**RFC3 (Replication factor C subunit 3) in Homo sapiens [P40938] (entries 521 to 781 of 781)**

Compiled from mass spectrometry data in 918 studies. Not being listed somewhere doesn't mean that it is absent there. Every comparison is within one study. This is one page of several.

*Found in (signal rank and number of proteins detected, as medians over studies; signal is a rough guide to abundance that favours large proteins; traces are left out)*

• aortic smooth muscle cells; #3600 of 5300 (1 study)
• HFFF-TERT fibroblasts (Homo sapiens with human cytomegalovirus); #4300 of 7300 (1 study)
• umbilical vein endothelial cells; #3900 of 5900 (3 studies, 3400 to 4600)
• GP2d cells; #4000 of 6200 (1 study)
• granulosa cells; #3800 of 5700 (1 study)
• liver metastasis; #4300 of 7000 (1 study)
• tumor; #4000 of 6200 (1 study)
• colorectal tumor; #5100 of 10000 (1 study)
• lung endothelial cells; #4700 of 8500 (1 study)
• cholangiocytes; #4400 of 7500 (1 study)
• LM2 cells; #4400 of 7400 (1 study)
• iPSC-derived retinal pigment epithelium; #4500 of 7600 (1 study)
• thoracic aorta; #4400 of 6800 (1 study)
• pancreatic tumor; #4900 of 8200 (2 studies, 4500 to 5300)
• mammary xenograft tumor (Homo sapiens with Mus musculus); #4900 of 8100 (1 study)
• liver endothelial cells; #5000 of 8400 (1 study)
• cardiac endothelial cells; #5100 of 8400 (1 study)
• retinal pigment epithelium; #4700 of 7100 (1 study)
• valve interstitial cells; #5000 of 7600 (1 study)
• iPSC-derived dopaminergic neurons; #5400 of 8800 (1 study)
• endothelial colony forming cells; #5300 of 8300 (1 study)
• iPSC-derived macrophages; #5600 of 9100 (1 study)
• blood outgrowth endothelial cells; #5700 of 8300 (1 study)

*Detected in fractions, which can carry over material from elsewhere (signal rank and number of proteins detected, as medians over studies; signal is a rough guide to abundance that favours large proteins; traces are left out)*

• naive pluripotent stem cells, chromatin; #330 of 5600 (1 study)
• HAP1 cells, nucleus; #280 of 2400 (1 study)
• U2OS cells, nucleus; #450 of 3100 (1 study)
• BEAS-2B cells, nucleus; #530 of 3600 (1 study)
• KBM-7 cells, chromatin; #500 of 3200 (1 study)
• HEK293 cells, Sarkosyl-soluble fraction; #520 of 3300 (1 study)
• HCT116 cells, nucleus; #480 of 2300 (1 study)
• HEK293 cells, polysome fractions 9-10; #600 of 2900 (1 study)
• HEK293F cells, nucleus; #860 of 5100 (1 study)
• SU-DHL-5 cells, chromatin; #720 of 3400 (1 study)
• KOPN-8 cells, cell surface; #570 of 2100 (1 study)
• HEK293 cells, chromatin; #840 of 4500 (1 study)
• fibroblasts, nucleus; #1100 of 6600 (1 study)
• U2OS cells, chromatin; #780 of 3600 (2 studies, 660 to 900)
• fibroblasts, nucleus (Homo sapiens with Murine respirovirus); #1100 of 6600 (1 study)
• SiHa cells, cytoplasm; #620 of 2200 (1 study)
• MDA-MB-231 cells, nucleus; #910 of 4600 (1 study)
• ARH-77 cells, cell surface; #700 of 2500 (1 study)
• LAPC-4 cells, extracellular vesicles; #1100 of 5600 (1 study)
• kidney organoids, cellular fraction; #980 of 4100 (1 study)
• SHEP21N cells, membranes; #940 of 3200 (1 study)
• Huh7 cells, nucleus; #1100 of 4200 (1 study)
• 16HBE14o- cells, microvesicles; #1000 of 3800 (1 study)
• HEK293T cells, extracellular vesicles; #1200 of 4200 (1 study)
• Jurkat cells, extracellular vesicles; #1200 of 4600 (1 study)
• neuroblastoma xenograft, plasma membrane; #1200 of 4400 (1 study)
• glioblastoma cells, mitochondria-associated membranes; #1700 of 7500 (1 study)
• NB-EBC1 cells, plasma membrane; #1400 of 5000 (1 study)
• NGP cells, plasma membrane; #1600 of 5500 (1 study)
• IMR-90 cells, insoluble fraction; #2200 of 7300 (1 study)

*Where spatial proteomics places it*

• nucleus; U2OS cells, NCI-H1975 cells, NCI-H2009 cells, Flp-In 293 cells, liver, HEK293 cells, SGBS adipocytes, SGBS preadipocytes, THP-1 cells, iNeurons, CFBE41o- cells

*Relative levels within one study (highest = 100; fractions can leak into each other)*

• embryoid bodies 100, induced pluripotent stem cells 83, foreskin fibroblasts 42
• KOPN-8 cells cell surface 100, SEM cells cell surface 60, BV-173 cells cell surface 59, BEL-1 cells cell surface 54, down to EBV B lymphoblastoid cells cell surface 24
• HL-60 cells 100, PLB-985 cells 59, ML-2 cells 57, KG-1 cells 55, down to MM6 cells 29
• SK-MEL-1 cells 100, SH-4 cells 69, A375 cells 52, RPMI-7951 cells 51, down to G-361 cells 39
• KYSE-270 cells 100, SU.86.86 cells 69, COR-L24 cells 53, TT cells 42
• embryonic stem cells 100, 2102Ep cells 28, foreskin fibroblasts 7
• induced pluripotent stem cells 100, iPSC-derived endothelial cells 15, HUVEC 9
• Jurkat cells 100, HEK293T cells 64, CAL-33 cells 52, SK-N-AS cells 42
• HLE cells 100, PH5CH hepatocytes 99, HLF cells 95, Hep3B cells 92, down to SNU-387 cells 40
• Jurkat cells 100, SK-MEL-2 cells 73, NCI-H2030 cells 65, SK-MEL-147 cells 64, down to NCI-H1975 cells 37
• Panc 10.05 cells 100, HPAC cells 78, MIA PaCa-2 cells 46, AsPC-1 cells 42, down to SW1990 cells 23
• PH5CM-LTb1 cells 100, PH5CH-LTm cells 81, HLE cells 72, PH5CH cells 71, down to SNU-387 cells 29
• GIN8 cells 100, GIN31 cells 58, GIN28 cells 50, astrocytes 35
• ES-2 cells 100, A2780 cells 91, IGROV1 cells 85, JHOC-5 cells 76, down to OVSAHO cells 38

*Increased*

• PRDX6 knockdown vs control siRNA, both with 4 Gy ionizing radiation — human A549 lung carcinoma cells — 11× (n=3)
• EBV infection (4 days) vs uninfected — primary B cells isolated from human peripheral blood and cultured — 2.2× (n=3)
• EBV infection (7 days) vs uninfected — primary B cells isolated from human peripheral blood and cultured — 2.2× (n=3)
• EBV infection (14 days) vs uninfected — primary B cells isolated from human peripheral blood and cultured — 2× (n=3)
• EBV infection (28 days) vs uninfected — primary B cells isolated from human peripheral blood and cultured — 1.7× (n=3)
• 3D culture vs 2D culture — human C3A hepatocellular carcinoma cells — 1.9× (n=3)
• colorectal cancer tumor vs adjacent normal tissue — colon tissue from colorectal cancer patients — 1.9× (n=45)
• invasive carcinoma vs FOXJ1-negative epithelium — laser-microdissected epithelial cells from human fallopian tube lesions and high-grade serous carcinoma — 1.6× (n=6)
• heat shock vs control — crude chromatin fraction of human HEK293 cells — 2.1× (n=3)
• heat shock followed by recovery vs control — crude chromatin fraction of human HEK293 cells — 2× (n=3)
• MG132 vs untreated, in wild type — mitochondria isolated from human HEK293 cells — 2× (n=3)
• MG132 vs DMSO in cysteine-free medium — human HEK293T cells — 2× (n=4)
• HCMV infection (72 h) vs mock, in wild-type cells — human HFF-1 foreskin fibroblasts — 2.3× (n=4)
• HCMV infection (72 h) vs mock, in ZAP knockout cells — human HFF-1 foreskin fibroblasts — 2.1× (n=4)
• iPSC 201B7 vs parental dermal fibroblasts — human induced pluripotent stem cells 201B7 vs human dermal fibroblasts HDF1388 in culture — 5.5× (n=3)
• hepatocellular carcinoma tumor vs adjacent non-tumor tissue — liver tissue from patients with hepatocellular carcinoma — 3.7× (n=124)
• lung tumor vs normal tumor-adjacent tissue — lung tissue of non-small cell lung cancer patients — 1.6× (n=25)
• large cell carcinoma vs adenocarcinoma — early-stage non-small cell lung cancer tumours — 1.3× (n=22)
• large cell neuroendocrine carcinoma vs adenocarcinoma — early-stage non-small cell lung cancer tumours — 1.6× (n=10)
• signet ring carcinoma cells vs non-cancerous epithelial cells — laser-microdissected cells from formalin-fixed prostate tissue of a patient with signet ring cell carcinoma — 1.6× (n=3)
• 48 h after enzymatic dissociation vs undissociated monolayer — human induced pluripotent stem cell-derived retinal pigment epithelium monolayers — 1.3× (n=3)
• palbociclib alone (enlarged) vs palbociclib plus Torin1 for 6 days — human RPE1 cells arrested in G1 with palbociclib — 1.3× (n=3)
• enlarged cells vs contact-inhibited cells, both in palbociclib for 6 days — human RPE1 cells arrested in G1 with palbociclib — 1.5× (n=3)
• MVA infection (12 h) vs mock-infected (12 h) — PMA-differentiated human THP-1 macrophages — 1.5× (n=2)
• MVA infection with cytosine arabinoside (12 h) vs mock-infected (12 h) — PMA-differentiated human THP-1 macrophages — 1.5× (n=2)
• TNF plus Smac mimetic plus IDN-6556 (7 h) vs untreated — culture supernatant of human U937 cells — quantified only in necroptosis 7h (n=4)

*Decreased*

• 6 Gy irradiation (48 h) vs untreated, in PBRM1 knockout cells — human 1BR3-hTERT immortalized fibroblasts — 1.8× (n=2)
• ITM2B knockdown vs control — migrasomes purified from human 786-O renal carcinoma cells — 1.8× (n=3)
• vemurafenib (24 h) vs untreated — human A375 melanoma cells — 1.6× (n=3)
• PR8 wild-type influenza A virus infection vs mock — human A549 cells — 1.5× (n=6)
• bleomycin (60 ug/mL, 72 h) vs DMSO control — human A549 lung adenocarcinoma cells — 1.9× (n=5)
• dexamethasone (1 µM, 48 h) vs untreated — human A549 lung adenocarcinoma cells — 1.5× (n=4)
• cisplatin vs dimethylformamide vehicle — human A549 lung carcinoma cells — 1.5× (n=5)
• 20 µM E2 vs untreated — human BT474 breast cancer cells — 1.7× (n=4)
• tazemetostat vs DMSO, wild-type HIV-1 infection — human CD4+ T cells infected in vitro with wild-type HIV-1 — 1.5× (n=6)
• day 43 vs day 0 of differentiation — human cerebral organoids derived from stem cells — 1.4× (n=4)
• day 70 vs day 0 of differentiation — human cerebral organoids derived from stem cells — 1.8× (n=4)
• day 120 vs day 0 of differentiation — human cerebral organoids derived from stem cells — 1.9× (n=4)
• 48 h after BCR stimulation vs before stimulation — primary chronic lymphocytic leukemia B cells from peripheral blood of patients, cultured ex vivo — 2.3× (n=6)
• cortical organoids (IDMA medium) vs undifferentiated iPSCs — 10-week cortical organoids differentiated from human induced pluripotent stem cells vs human induced pluripotent stem cells (UCLiOO017-A-1 line) — 4.3× (n=3)
• cortical organoids (BrainPhys medium) vs undifferentiated iPSCs — 10-week cortical organoids differentiated from human induced pluripotent stem cells vs human induced pluripotent stem cells (UCLiOO017-A-1 line) — 6.7× (n=3)
• 14 days of differentiation (PBS) vs undifferentiated — human neural stem cells differentiated in culture for 14 days vs human neural stem cells in culture — 1.9× (n=3)
• 30 days of differentiation vs undifferentiated stem cells — human neocortex-derived neuroepithelial stem cell cultures — 2.3× (n=3)
• 60 days of differentiation vs undifferentiated stem cells — human neocortex-derived neuroepithelial stem cell cultures — 2.9× (n=3)
• 90 days of differentiation vs undifferentiated stem cells — human neocortex-derived neuroepithelial stem cell cultures — 3.2× (n=3)
• 120 days of differentiation vs undifferentiated stem cells — human neocortex-derived neuroepithelial stem cell cultures — 2.2× (n=2)
• doxycycline-induced EWSR1-FLI1 knockdown vs untreated — human EW-22 Ewing sarcoma cells with doxycycline-inducible EWSR1-FLI1 shRNA — 1.5× (n=3)
• CSC-enriched spheroids in serum-free 3D culture vs adherent parental cells in serum-containing medium — human HCT116 colorectal cancer cells — 2.3× (n=3)
• day 12 of hepatogenic differentiation vs day 0 undifferentiated — human induced pluripotent stem cells undergoing hepatogenic differentiation — 4.5× (n=4)
• miR-940 overexpression vs control pre-miR transfection — human HT-1080 fibrosarcoma cells — 2× (n=4)
• ionizing radiation-induced senescence vs proliferating cells — human hTERT RPE-1 retinal pigment epithelial cells — 6.6× (n=4)
• Zika virus infection vs mock, in empty-vector control cells — human Huh7.5 hepatoma cells transduced with lentivirus — 1.7× (n=4)
• dengue virus 2 infection vs mock, in empty-vector control cells — human Huh7.5 hepatoma cells transduced with lentivirus — 1.8× (n=5)
• day 7 vs day 0 of differentiation — human imBMEP-A immortalized bone marrow erythroid progenitor cells — 12× (n=8)
• replicative senescent vs proliferative — NP-40-insoluble fraction of human IMR90 lung fibroblasts — 2× (n=4)
• replicative senescent vs proliferative, both ATP-supplemented — NP-40-insoluble fraction of human IMR90 lung fibroblasts — 1.9× (n=4)
• replicative senescent vs proliferative — NP-40-soluble fraction of human IMR90 lung fibroblasts — 2× (n=4)
• replicative senescent vs proliferative, both ATP-supplemented — NP-40-soluble fraction of human IMR90 lung fibroblasts — 1.6× (n=4)
• replicative senescent vs proliferative — total lysate of human IMR90 lung fibroblasts — 1.9× (n=4)
• Inflachromene (5 days) vs untreated — proliferative early-passage human IMR90 lung fibroblasts — 5.6× (n=3)
• serum starvation (0.01% FBS, 1 day) vs complete medium — proliferative early-passage human IMR90 lung fibroblasts — 2.8× (n=3)
• hydrogen peroxide (2 h, lysed 24 h later) vs untreated — proliferative early-passage human IMR90 lung fibroblasts — 1.5× (n=3)
• replicative senescence vs proliferative cells — human IMR90 lung fibroblasts — 1.5× (n=4)
• induced hepatocytes vs iPSCs, both control — induced hepatocytes differentiated from human iPSCs in culture vs human induced pluripotent stem cells — 3.1× (n=5)
• Ngn2-induced neurons (18 days) vs hiPSCs — human hiPSC-derived Ngn2-induced neurons vs human hiPSCs — 2.4× (n=2)
• day 4 vs day 0 of neuronal differentiation — H9 human embryonic stem cells differentiating into induced neurons by NGN2 induction — 1.4× (n=2)
• day 6 vs day 0 of neuronal differentiation — H9 human embryonic stem cells differentiating into induced neurons by NGN2 induction — 1.5× (n=2)
• day 8 vs day 0 of neuronal differentiation — H9 human embryonic stem cells differentiating into induced neurons by NGN2 induction — 1.8× (n=2)
• day 10 vs day 0 of neuronal differentiation — H9 human embryonic stem cells differentiating into induced neurons by NGN2 induction — 1.8× (n=2)
• day 12 vs day 0 of neuronal differentiation — H9 human embryonic stem cells differentiating into induced neurons by NGN2 induction — 1.9× (n=2)
• 9 days of differentiation vs undifferentiated iPSCs — human iPSC-derived NGN2-induced glial-free excitatory neurons (igNeurons) differentiated from iPSCs — 3.8× (n=3)
• day 7 of neuronal induction vs undifferentiated iPSCs — human iPSC-derived cells carrying doxycycline-inducible NGN2, cultured feeder-free — 2.8× (n=3)
• day 14 of neuronal induction vs undifferentiated iPSCs — human iPSC-derived cells carrying doxycycline-inducible NGN2, cultured feeder-free — 2× (n=3)
• day 60 vs day 5 of maturation, cTnC D65A mutant — human iPSC-derived cardiomyocytes — 12× (n=3)
• iPSC-derived endothelial cells (day 21) vs undifferentiated iPSCs — human iPSC-derived endothelial cells vs human induced pluripotent stem cells — 6.3× (n=3)
• day 17 of differentiation vs day 0 — human induced pluripotent stem cells differentiated into keratinocytes in culture — 2.4× (n=5)
• day 7 of neuronal differentiation vs undifferentiated iPSCs — human KOLF2.1J iPSCs differentiated into neurons in culture — 2.1× (n=5)
• day 10 of neuronal differentiation vs undifferentiated iPSCs — human KOLF2.1J iPSCs differentiated into neurons in culture — 3.1× (n=5)
• day 14 of neuronal differentiation vs undifferentiated iPSCs — human KOLF2.1J iPSCs differentiated into neurons in culture — 3.7× (n=5)
• day 21 of neuronal differentiation vs undifferentiated iPSCs — human KOLF2.1J iPSCs differentiated into neurons in culture — 3.4× (n=5)
• day 28 of neuronal differentiation vs undifferentiated iPSCs — human KOLF2.1J iPSCs differentiated into neurons in culture — 4× (n=5)
• day 5 vs day 0 of doxycycline-induced NGN3 differentiation — human NGN3-inducible iPSC-derived neurons (NGN3m line) differentiated in culture — 1.7× (n=3)
• day 5 vs day 3 of doxycycline-induced NGN3 differentiation — human NGN3-inducible iPSC-derived neurons (NGN3m line) differentiated in culture — 1.9× (n=3)
• day 4 of differentiation vs day 0 iPSCs — human Ff-I01 iPSCs differentiated into hepatocyte-like cells in 2D culture — 1.6× (n=2)
• day 7 of differentiation vs day 0 iPSCs — human Ff-I01 iPSCs differentiated into hepatocyte-like cells in 2D culture — 2× (n=3)
• day 9 of differentiation vs day 0 iPSCs — human Ff-I01 iPSCs differentiated into hepatocyte-like cells in 2D culture — 1.9× (n=3)
• day 11 of differentiation vs day 0 iPSCs — human Ff-I01 iPSCs differentiated into hepatocyte-like cells in 2D culture — 2.3× (n=3); this study has 3 more such comparisons
• basal-out suspension culture vs Matrigel culture, both in differentiation medium for 6 days — human jejunal enteroids derived from adult stem cells — 3.1× (n=4)
• apical-out suspension culture vs Matrigel culture, both in differentiation medium for 6 days — human jejunal enteroids derived from adult stem cells — 6.6× (n=4)
• PMA vs untreated, in SNORD91A-inactivated cells — human K562 cells with SNORD91A gene inactivated — 1.9× (n=4)
• ATP6V1E1 knockdown vs non-targeting control — lysosomes isolated by Lyso-IP from human K562 CRISPRi cells (total lysosomal extract) — 1.4× (n=3)
• differentiation day 2 (48 h) vs proliferating myoblasts (day -1) — immortalized human KM155C25 skeletal muscle satellite cells — 1.4× (n=3)
• differentiation day 3 (72 h) vs proliferating myoblasts (day -1) — immortalized human KM155C25 skeletal muscle satellite cells — 1.6× (n=3)
• differentiation day 4 (96 h) vs proliferating myoblasts (day -1) — immortalized human KM155C25 skeletal muscle satellite cells — 1.6× (n=3)
• apalutamide-resistant vs parental — human LNCaP prostate cancer cells grown as 3D organoids in matrix — 1.6× (n=4)
• 10 nM R1881 vs ethanol vehicle — human LNCaP cells grown in charcoal-stripped serum medium — 2.5× (n=3)
• day 15 of differentiation vs day 0, wild type — human LUHMES cells differentiated towards neurons in culture — 3.6× (n=3)
• M1 macrophages vs monocytes — monocyte-derived myeloid cells from healthy human blood donors vs monocytes from healthy human blood donors — 3.5× (n=3)
• M2 macrophages vs monocytes — monocyte-derived myeloid cells from healthy human blood donors vs monocytes from healthy human blood donors — 6.5× (n=3)
• palbociclib (7 days) vs DMSO, in serum-containing medium — human MDA-MB-231 breast cancer cells — 2.2× (n=2)
• palbociclib (7 days) vs DMSO, serum-free medium for the last 24 h — human MDA-MB-231 breast cancer cells — 1.9× (n=3)
• doxycycline-induced EWSR1-FLI1 knockdown vs untreated — human MHH-ES-1 Ewing sarcoma cells with doxycycline-inducible EWSR1-FLI1 shRNA — 2.2× (n=3)
• PMA (96 h) vs untreated — human MO3.13 oligodendroglial cell line — 1.8× (n=3)
• 100 nM crenolanib vs DMSO control — extracellular vesicles secreted by human MOLM-14 acute myeloid leukemia cells — 1.5× (n=3)
• day 10 vs day 1 of differentiation, without IGF1 — primary human myotubes differentiated in culture from skeletal muscle myoblasts in serum-free medium — 5.6× (n=4)
• day 10 vs day 1 of differentiation, with IGF1 — primary human myotubes differentiated in culture from skeletal muscle myoblasts in serum-free medium — 3.4× (n=4)
• doxycycline-induced CDS2 knockout vs DMSO vehicle — human OMM2.5 uveal melanoma cells expressing Cas9 with a doxycycline-inducible CDS2 sgRNA — 1.4× (n=3)
• sotorasib (5 days) vs DMSO — human pancreatic ductal adenocarcinoma cells — 1.6× (n=3)
• day 59 duct-like organoids vs day 13 pancreatic progenitors — pancreatic cells differentiated in vitro from human embryonic stem cell line HUES8 — 1.5× (n=3)
• PC3 prostate cancer cells vs benign RWPE-1 cells, both in MEM — human PC3 prostate cancer cells vs human RWPE-1 benign prostate epithelial cells — 1.6× (n=3)
• β-boswellic acid (50 µM, 48 h) vs untreated — human PC-3 prostate cancer cells — 1.5× (n=3)
• day 3 vs day 0 of neuronal induction, 2D culture — human ReNcell neural stem cells differentiated into neurons — 1.9× (n=2)
• day 8 vs day 0 of neuronal induction, 2D culture — human ReNcell neural stem cells differentiated into neurons — 2.5× (n=2)
• day 18 vs day 0 of neuronal induction, 2D culture — human ReNcell neural stem cells differentiated into neurons — 2.6× (n=2)
• differentiated vs undifferentiated, wild type — human SH-SY5Y neuroblastoma cells — 2× (n=3)
• FT671 vs DMSO, undifferentiated — human SH-SY5Y neuroblastoma cells — 1.7× (n=3)
• differentiation for 10 days vs undifferentiated, wild type — human SH-SY5Y neuroblastoma cells — 2.9× (n=3)
• leiomyosarcoma vs undifferentiated pleomorphic sarcoma — formalin-fixed paraffin-embedded soft tissue sarcoma tumours from patients — 1.9× (n=10)
• synovial sarcoma vs undifferentiated pleomorphic sarcoma — formalin-fixed paraffin-embedded soft tissue sarcoma tumours from patients — 2.2× (n=8)
• FB23-2 (8 µM, 24 h) vs DMSO — patient-derived SU-DIPGXIII diffuse midline glioma cells — 1.7× (n=3)
• oxaliplatin vs untreated, both with OGT knockdown — human SW620 colorectal cancer cells — 2.2× (n=3)
• Pladienolide B (1.5 nM, 48 h) vs untreated — human SW620 colorectal adenocarcinoma cells — 1.3× (n=3)
• TNF plus cycloheximide (24 h) vs before treatment — culture supernatant of human THP-1 cells — 2.6× (n=4)
• PMA-differentiated M0 macrophages vs undifferentiated THP-1 monocytes — PMA-differentiated human THP-1 macrophages vs human THP-1 cells — 2.8× (n=3)
• CPSF6 knockdown vs non-silencing control, both at 37 °C — human U-2 OS osteosarcoma cells — 1.7× (n=4)
• CPSF6 knockdown vs non-silencing control, both at 32 °C — human U-2 OS osteosarcoma cells — 1.5× (n=4)
• CPSF6 knockdown vs non-silencing control, both at 39 °C — human U-2 OS osteosarcoma cells — 1.9× (n=4)
• TBXT-inhibiting DARPin D4 vs control DARPin E3_5, both with non-targeting sgRNA — human UM-Chor1 chordoma cells expressing Cas9 — 1.5× (n=3)
• TBXT-inhibiting DARPin D4 vs control DARPin E3_5, both with IGFBP3 knockout — human UM-Chor1 chordoma cells expressing Cas9 — 1.6× (n=3)
• TA shRNA knockdown vs no knockdown, both with doxycycline for 9 days — human WaGa Merkel cell carcinoma cells — 2.2× (n=3)
• TA shRNA knockdown vs wild type (10 days) — human WaGa Merkel cell carcinoma cells — 2.7× (n=3)
• etoposide-resistant WERI-ETOR vs parental WERI-RB1 — human WERI-RB1 retinoblastoma cells — 1.5× (n=5)
• aging vs control — human WI-38 fibroblast cells — 7.1×

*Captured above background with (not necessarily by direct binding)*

• HA-SARS-CoV ORF9b pull-down vs control pull-down — anti-HA pull-downs from human A549 cells expressing HA-tagged viral proteins — 3× (n=4)
• TCL1A antibody pull-down vs IgG isotype control — immunoprecipitates from human chronic lymphocytic leukemia cells vs immunoprecipitates from human B-cell lysates — quantified only in CLL TCL1A IP (n=3)
• Sid bait pull-down vs resin without bait, untreated cells — Sid-bait resin pull-downs from human cultured cells — quantified only in untreated, Sid (n=3)
• Sid bait pull-down vs resin without bait, monensin-treated cells — Sid-bait resin pull-downs from human cultured cells — quantified only in monensin, Sid (n=3)
• ADAR1 p110 wild-type bait vs GFP control bait, no interferon — tagged-bait pull-downs from human Flp-In T-REx 293 cells — 13× (n=3)
• ADAR1 p150 wild-type bait vs GFP control bait, no interferon — tagged-bait pull-downs from human Flp-In T-REx 293 cells — 5.3× (n=2)
• ADAR1 p110 wild-type bait vs GFP control bait, interferon treated — tagged-bait pull-downs from human Flp-In T-REx 293 cells — 13× (n=3)
• EdU-biotin nascent DNA pull-down vs no biotin-azide control — nascent DNA iPOND pull-downs from human HCT116 cells — quantified only in untreated (n=3)
• wild-type iRhom2-3xHA pull-down vs GFP control — anti-HA immunoprecipitates from human HEK293 cells stably expressing GFP or HA-tagged mouse iRhom2 — 3.3× (n=3)
• GFP-MGF360-21R pull-down vs GFP alone — anti-GFP pull-downs from human HEK293 cells infected with ASFV — 2.9× (n=3)
• eGFP-FAN1 pull-down vs parental cells without GFP-FAN1 — GFP-Trap pull-downs from nuclear-enriched extracts of human HEK293 Flp-In T-REx cells — 4.9× (n=4)
• anti-CCT3 IP vs mock IgG IP, nuclear fraction — pull-downs from the nuclear fraction of DSP-crosslinked human HEK293-F cells — quantified only in nucleus CCT3 (n=4)
• GlcNAz labeling vs no GlcNAz — GlcNAz click-chemistry pull-downs from human HEK293T cells — 6.6× (n=3)
• StrepII-GIGYF2 pull-down vs mock transfection beads — StrepII pull-downs from human HEK293T cells — 2.5× (n=3)
• StrepII-GIGYF2 pull-down from spliceostatin A-treated cells vs mock transfection beads — StrepII pull-downs from human HEK293T cells — 2.5× (n=3)
• FAM134C homodimer pull-down vs Venus fragments alone — anti-GFP pull-downs from human HEK293T cells transiently expressing split-Venus fragments — 3.2× (n=3)
• nucleosome pull-down vs empty beads — streptavidin-bead pull-downs from human HEK293T cell lysate — 11× (n=3)
• chromatosome (unmodified H1.2) pull-down vs empty beads — streptavidin-bead pull-downs from human HEK293T cell lysate — 10× (n=3)
• MCP-HSF1-VIRF2 pull-down vs unfused MCP pull-down — anti-FLAG pull-downs from human HEK293T cells expressing dCas9 and a CXCR4-targeting gRNA — 2.1× (n=4)
• MCP-VIRF2-HSF1 pull-down vs unfused MCP pull-down — anti-FLAG pull-downs from human HEK293T cells expressing dCas9 and a CXCR4-targeting gRNA — 2.4× (n=4)
• MCP-MLLx3-HSF1 pull-down vs unfused MCP pull-down — anti-FLAG pull-downs from human HEK293T cells expressing dCas9 and a CXCR4-targeting gRNA — 2.4× (n=4)
• MCP-HSF1-BEL1 pull-down vs unfused MCP pull-down — anti-FLAG pull-downs from human HEK293T cells expressing dCas9 and a CXCR4-targeting gRNA — 2.3× (n=4); this study has 3 more such comparisons
• anti-TOPBP1 pull-down vs control IgG pull-down — anti-TOPBP1 or control IgG pull-downs from human HEK293TN cells — quantified only in TOPBP1 IP (n=9)
• NS1 T585E-GFP pull-down vs GFP alone — anti-GFP pull-downs from human Hep3B hepatocellular carcinoma cells — 410× (n=4)
• His-VHHp62 pull-down vs beads without VHHp62 — anti-His magnetic bead pull-downs from lysates of human Huh7 cells — 2.7× (n=3)
• MYB ChIP vs IgG ChIP, both dTAG-treated — ChIP pull-downs of crosslinked chromatin from human Jurkat cells — 2.1× (n=4)
• EVI1 IP vs IgG IP, in 4x PLASS control cells — anti-EVI1 immunoprecipitates from nuclear lysates of human MUTZ3 cells vs IgG control immunoprecipitates from nuclear lysates of human MUTZ3 cells — quantified only in EVI1 IP PLASS (n=3)
• surface-biotinylated capture vs control capture, hypoxia — streptavidin pull-downs from patient-derived glioblastoma culture U3017MG — quantified only in Surface hypoxia (n=3)
• endocytosed biotinylated capture vs control capture, hypoxia — streptavidin pull-downs from patient-derived glioblastoma culture U3017MG — quantified only in Endocytosed hypoxia (n=3)
• HA-NPHP4 S862N pull-down vs HA-GFP alone — anti-HA pull-downs from human SK-N-BE2 neuroblastoma cells expressing HA-tagged proteins — 2.4× (n=4)
• PARP1-GFP pull-down vs GFP alone, both UV-C irradiated — anti-GFP pull-downs from human U2OS (FRT) cells expressing GFP-tagged proteins — 2.8× (n=4)
• GFP-PARP2 pull-down vs GFP alone, both UV-C irradiated — anti-GFP pull-downs from human U2OS (FRT) cells expressing GFP-tagged proteins — 2.7× (n=4)
• EdU-labelled nascent chromatin capture vs no-EdU control — EdU-labelled nascent chromatin captured by iPOC from human U2OS cells — 2.8× (n=6)
• GFP-TPX2 pull-down vs GFP alone — anti-GFP pull-downs from human U2OS cells — quantified only in GFP-TPX2 (n=3)
• H3K9me3-targeted ProtA-Turbo vs IgG-targeted control — streptavidin pull-downs after antibody-targeted ProtA-Turbo biotinylation in human U937 cells — 2.9× (n=3)

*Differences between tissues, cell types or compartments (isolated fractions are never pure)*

• blood outgrowth endothelial cells vs umbilical vein endothelial cells, both untreated — Homo sapiens — 2.3× lower (n=3)
• cancer-associated fibroblasts vs cancer cell lines — Homo sapiens — 1.9× lower (n=3)
• nucleus vs cytosol, resting cells — Homo sapiens CD4+ T cells — 1.7× higher (n=3)
• isolated cerebral vessels vs bulk cortical tissue — cortical brain tissue of healthy adult humans — 4.8× higher (n=4)
• cortical plate vs ventricular zone — microdissected layers of human developing neocortex — 4.2× lower (n=4, technical repeats)
• nucleus vs cytoplasm in mock-infected cells — Homo sapiens cultured cells — 4.7× higher (n=4)
• embryonic stem cells vs foreskin fibroblasts — Homo sapiens — 15× higher (n=3)
• fibroblasts vs iPSCs — Homo sapiens — 1.9× lower (n=3)
• foreskin fibroblasts vs HS980 embryonic stem cells — Homo sapiens — 1.6× lower (n=3)
• immortalized HCMEC/D3 cells vs primary HBMVEC — Homo sapiens — 1.7× higher (n=3)
• nuclear fraction vs cytoplasmic fraction — Homo sapiens HEK293F cells — 3.5× higher (n=4)
• microsomes vs cell lysate — human HEK293T cells expressing cleavable epitope-tagged REEP5 — 1.3× lower (n=3)
• HepG2 cells vs PH5CH hepatocytes — Homo sapiens — 1.5× lower (n=3)
• HUVECs vs iPSCs — Homo sapiens — 8.2× lower (n=3)
• 100,000 g pellet vs 10,000 g pellet — extracellular vesicles from conditioned medium of human Jurkat cells — 1.6× lower (n=3)
• KURAMOCHI vs OVSAHO cells — Homo sapiens — 1.7× higher (n=6)
• CD44-negative GLAST-negative oligodendrocyte-like cells vs CD44-positive GLAST-positive astrocyte-like cells — sorted cells of the IDH1-mutant astrocytoma-derived line LGG275 after growth factor withdrawal — 1.8× higher (n=3)
• liver sinusoidal endothelial cells vs hepatocytes — Homo sapiens — 2.8× higher (n=3)
• nucleus vs whole cell input — human neural stem cells — 1.7× higher (n=4)
• nucleus vs cytosol — human neural stem cells — 1.7× higher (n=4)
• hSYN1::dTomato+ neurons vs SOX2::EGFP+ progenitors at day 40 — Homo sapiens — 2.6× lower (n=3)
• hSYN1::dTomato+ neurons vs SOX2::EGFP+ progenitors at day 60 — Homo sapiens — 2× lower (n=3)
• hSYN1::dTomato+ neurons vs SOX2::EGFP+ progenitors at day 90 — Homo sapiens — 1.9× lower (n=3)
• hSYN1::dTomato+ neurons vs SOX2::EGFP+ progenitors at day 120 — Homo sapiens — 1.7× lower (n=3)

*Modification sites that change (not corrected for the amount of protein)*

• S12 phosphorylation (P40938): activation for 18 h vs unstimulated — human Jurkat T cells — 1.5× higher (n=3)